## VIT_10s0003g00990, pyruvate decarboxylase in Vitis vinifera

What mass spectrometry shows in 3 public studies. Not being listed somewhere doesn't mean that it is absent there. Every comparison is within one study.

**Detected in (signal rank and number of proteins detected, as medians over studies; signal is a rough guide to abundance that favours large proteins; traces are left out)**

berry skin (Vitis vinifera with Vitis berlandieri with Vitis riparia): #79 of 1000 (1 study)
berry skin: #120 of 1000 (1 study)
berry mesocarp: #140 of 1400 (1 study)
berry skin (Vitis vinifera with Vitis labrusca): #330 of 820 (1 study)
young leaf (Vitis vinifera with Grapevine red blotch virus): #610 of 2400 (1 study)
young leaf: #660 of 2400 (1 study)
leaf (Vitis vinifera with Grapevine red blotch virus): #900 of 3000 (1 study)
leaf petiole (Vitis vinifera with Grapevine red blotch virus): #1300 of 4000 (1 study)
leaf: #1100 of 2900 (1 study)
leaf petiole: #1700 of 3900 (1 study)

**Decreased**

berry mesocarp of Niagara Rosada grapevine | post-veraison vs veraison | 1.7× (n=3)